## Mus musculus H2-L (H-2 class I histocompatibility antigen, L-D alpha chain)

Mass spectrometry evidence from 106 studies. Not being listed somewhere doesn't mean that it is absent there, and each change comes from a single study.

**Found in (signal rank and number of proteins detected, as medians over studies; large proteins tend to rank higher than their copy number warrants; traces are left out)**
• kidney glomerulus  no. 140 of 8800 (1 study)
• back skin dermis  no. 92 of 1900 (1 study)
• subcutaneous white adipose tissue  no. 260 of 6100 (1 study)
• N9 microglia  no. 280 of 6300 (1 study)
• colon (Mus musculus with Citrobacter rodentium)  no. 270 of 4700 (1 study)
• ileum  no. 160 of 1600 (1 study)
• hematopoietic progenitor cells  no. 390 of 6600 (1 study)
• gonadal adipose tissue  no. 390 of 6400 (1 study)
• thymus  no. 480 of 8000 (1 study)
• intestinal epithelial cells  no. 510 of 7300 (1 study)
• femur  no. 470 of 6200 (1 study)
• forearm bone  no. 570 of 6400 (1 study)
• ear dermis  no. 320 of 2000 (1 study)
• superior mesenteric artery  no. 350 of 2400 (1 study)
• NSC-34 cells  no. 570 of 6300 (1 study)
• pelvis  no. 570 of 6100 (1 study)
• podocytes  no. 650 of 7400 (1 study)
• spleen  no. 580 of 5400 (4 studies, 360 to 1700)
• small intestine epithelium  no. 560 of 4900 (1 study)
• lymph node T cells  no. 700 of 7000 (1 study)
• calvaria  no. 570 of 4600 (1 study)
• small intestine  no. 700 of 5200 (1 study)
• 3T3-L1 adipocytes  no. 550 of 3000 (1 study)
• large intestine  no. 860 of 7300 (1 study)
• lung  no. 800 of 5800 (9 studies, middle half 530 to 1200)
• bone marrow monocytes  no. 830 of 4100 (1 study)
• glomerulus  no. 1100 of 7400 (2 studies, 980 to 1300)
• Th17 cells  no. 750 of 3100 (1 study)
• cortical astrocytes  no. 1200 of 6500 (1 study)
• RAW264.7 cells  no. 1100 of 3800 (4 studies, 400 to 1900)
• brain endothelial cells  no. 1300 of 4900 (4 studies, 860 to 1800)
• blood basophils  no. 1200 of 3700 (1 study)
• osteoclasts  no. 1100 of 3400 (1 study)
• lung tumor  no. 1500 of 5500 (1 study)
• stomach  no. 1800 of 7700 (2 studies, 1500 to 2200)
• bone marrow neutrophils  no. 1200 of 3400 (1 study)
• immortalized bone marrow-derived macrophages  no. 1200 of 3200 (2 studies)
• LM3 cells  no. 1600 of 5800 (1 study)
• lung neutrophils  no. 1300 of 3800 (1 study)
• NIH-3T3 cells  no. 1400 of 4200 (4 studies, 800 to 2500)
• heart  no. 1400 of 3900 (8 studies, middle half 1000 to 1700)
• glomeruli  no. 2200 of 9700 (1 study)
• pre-B cells  no. 1300 of 3100 (1 study)
• reprogrammed hepatocytes  no. 1400 of 3800 (1 study)
• sperm  no. 1200 of 2700 (1 study)
• kidney tubules  no. 2000 of 6600 (1 study)
• skeletal muscle  no. 1800 of 5100 (2 studies, 1800 to 1900)
• heart infarct border zone  no. 1400 of 2900 (1 study)
• T cells  no. 1600 of 3900 (2 studies, 770 to 2500)
• colon  no. 1500 of 3400 (3 studies, 730 to 1700)
• cerebrospinal fluid  no. 1200 of 1900 (2 studies, 1100 to 1300)
• embryonic fibroblasts  no. 2200 of 6400 (5 studies, 1500 to 4200)
• tibialis anterior muscle  no. 1500 of 2800 (1 study)
• synovial fluid  no. 1300 of 2000 (1 study)
• pancreas  no. 3000 of 7900 (1 study)
• epididymal white adipose tissue  no. 2400 of 4400 (1 study)
• kidney  no. 3200 of 7000 (4 studies, 1600 to 5400)
• Th2 cells  no. 3300 of 7200 (1 study)
• glomerular endothelial cells  no. 2600 of 4000 (1 study)
• brain  no. 4200 of 8400 (4 studies, 3700 to 6100)
• cerebral cortex  no. 3700 of 6300 (1 study)
• heart left ventricle  no. 3400 of 5100 (1 study)
• hippocampus  no. 4800 of 7300 (1 study)

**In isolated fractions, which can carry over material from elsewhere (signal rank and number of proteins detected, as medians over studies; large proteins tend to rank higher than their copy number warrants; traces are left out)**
• blood serum, HDL  no. 35 of 610 (1 study)
• blood serum, VLDL  no. 47 of 960 (1 study)
• cytotoxic T cells, extracellular vesicles  no. 62 of 1500 (1 study)
• RAW264.7 cells, culture medium  no. 48 of 680 (1 study)
• blood serum, LDL  no. 60 of 400 (1 study)
• reprogrammed hepatocytes, culture medium  no. 120 of 1700 (1 study)
• brown adipocytes, mitochondria  no. 210 of 3200 (1 study)
• cultured cancer cell lines, extracellular vesicles  no. 160 of 1400 (1 study)
• blood serum, chylomicrons  no. 77 of 320 (1 study)
• brain endothelial cells, extracellular vesicles  no. 350 of 4900 (1 study)
• K7M2 cells, extracellular vesicles  no. 140 of 700 (1 study)
• T cells, extracellular vesicles  no. 170 of 620 (1 study)
• RAW264.7 cells, phagosomes  no. 380 of 2800 (1 study)
• M1 myeloid leukemia cells, cell surface  no. 210 of 800 (1 study)
• J774 macrophages, light membranes  no. 490 of 3100 (1 study)

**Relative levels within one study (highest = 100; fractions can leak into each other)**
• subcutaneous white adipose tissue 100, gonadal adipose tissue 70, lung 56, spleen 46, down to brain 3
• fractions of 4T1 cells: motile vesicles 100, small extracellular vesicles 64, 2800 g pellet 56, blebbisomes 47, down to large extracellular vesicles 34

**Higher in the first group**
• Lactobacillus reuteri lysate vs untreated, day 8 of differentiation, in 3T3-L1 adipocytes differentiated in culture: 2.2-fold (n=4)
• malaria-associated ARDS at 7 days post-infection vs uninfected control, in TCA/acetone-precipitated serum of adult male DBA/2 mice: 12-fold (n=4)
• malaria-associated ARDS at 9 days post-infection vs uninfected control, in TCA/acetone-precipitated serum of adult male DBA/2 mice: 14-fold (n=4)
• LPS (48 h) vs unchallenged, mannose receptor knockout mice, in bronchoalveolar lavage fluid of mice: 2.6-fold
• CYLD-deficient vs wild-type, day 3 of reprogramming, in mouse embryonic fibroblasts and early iPSC colonies during reprogramming with Yamanaka factors: 3-fold (n=3)
• CYLD-deficient vs wild-type, day 4 of reprogramming, in mouse embryonic fibroblasts and early iPSC colonies during reprogramming with Yamanaka factors: 2.2-fold (n=3)
• 5xFAD vs wild type, in hippocampus of mice: 2.2-fold (n=6)
• Mycobacterium tuberculosis infection (MOI 5, 24 h) vs uninfected, in J774.2 mouse macrophage cells: 1.5-fold (n=3)
• unilateral ureteral obstruction vs sham operation, in kidney of adult mice: quantified only in UUO (n=5)
• 4 weeks vs 1 week of age, in kidney of C57BL/6J mice: 2.7-fold (n=10)
• CDAHFD vs regular chow, in liver of mice: 1.7-fold (n=6)
• CGI-58 ASO vs control ASO, both on CDAHFD, in liver of mice fed a choline-deficient, L-amino acid-defined, high-fat diet: 1.6-fold (n=6)
• C26 tumour-bearing cachexia vs PBS control, both vehicle-treated, in liver of adult male CD2F1 mice: 1.8-fold (n=4)
• day 21 vs day 7 of osteogenic differentiation, in matrix vesicles isolated from extracellular matrix of MC3T3-E1 mouse osteoblast cultures: 1.4-fold (n=3)
• hydrogen peroxide-induced senescence vs untreated, in NIH 3T3 mouse fibroblasts: 2.2-fold (n=4)
• cerulein-induced acute pancreatitis vs sham, in pancreas of mice: 2.3-fold (n=6)
• DMXAA (4 h) vs DMSO, in serum-free conditioned medium of mouse RAW264.7 macrophage cells: 2.9-fold (n=3)
• IFN-γ and LPS (24 h) vs untreated, in mouse RAW264.7 macrophage cell line: 3.1-fold (n=3, technical repeats)
• single LPS stimulation (6 h) vs untreated, in serum-free culture medium (secretome) of mouse RAW264.7 macrophages: 2.3-fold (n=4)
• IFN-γ activation vs resting, in phagosomes isolated from RAW264.7 mouse macrophages: 5.5-fold (n=3)
• LPS vs untreated, in ROSA control knockout cells, in RAW264.7-Dox-Cas9 mouse macrophage cells with Cas9 induced by doxycycline: 2.5-fold (n=3)
• 4 weeks vs 1 week of age, in spleen of C57BL/6J mice: 3.4-fold (n=10)

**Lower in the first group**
• 12 weeks high-fat diet vs chow diet, in wild type, in brown adipose tissue of mice: 1.8-fold (n=4)
• MARCH1 overexpression vs control vector, in cell-surface proteins captured from mouse M1 myeloid leukemia cells: 1.6-fold (n=5)
• low arginine vs normal arginine medium, both with DMSO, in mouse MBEC4 brain microvascular endothelial cells: 2.4-fold (n=3)
• low arginine vs normal arginine medium, both with GCN2iB, in mouse MBEC4 brain microvascular endothelial cells: 1.8-fold (n=3)
• 24 h activation with anti-CD3/CD28 vs resting, young mice, in naive CD4+ T cells purified from spleens of mice: 1.8-fold (n=3)
• valinomycin with oleic acid vs valinomycin alone, in mouse NIH-3T3 fibroblasts: quantified only in Valinomycin (n=3)
• repeated LPS stimulation (LPS-tolerant) vs single LPS stimulation, in serum-free culture medium (secretome) of mouse RAW264.7 macrophages: 3-fold (n=4)

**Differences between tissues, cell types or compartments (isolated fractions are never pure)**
• MoVes vs small EVs, in extracellular vesicles from mouse 4T1 breast cancer cells: 1.8-fold higher (n=3)
• MoVes vs large EVs, in extracellular vesicles from mouse 4T1 breast cancer cells: 2.5-fold higher (n=3)
• brain capillary fraction vs whole brain lysate, in Mus musculus: 4.3-fold higher (n=4)
• isolated brain endothelial cells vs full brain tissue, in Mus musculus: 24-fold higher (n=4)
• liver vs brain, in Mus musculus: 1.5-fold higher (n=2)